**PI 17:0_20:5**

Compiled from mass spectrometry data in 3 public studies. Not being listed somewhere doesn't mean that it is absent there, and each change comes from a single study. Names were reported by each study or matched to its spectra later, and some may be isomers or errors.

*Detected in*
liver (Mus musculus); 2 studies
skeletal muscle (Danio rerio); 1 study
brown adipose tissue (Mus musculus); 1 study

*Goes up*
brown adipose tissue of 8-10 week old male C57BL/6J mice; Fads2 knockout vs wild type: 4.9× (n=3)
liver of 8-10 week old male C57BL/6J mice; Fads2 knockout vs wild type: 6.6× (n=3)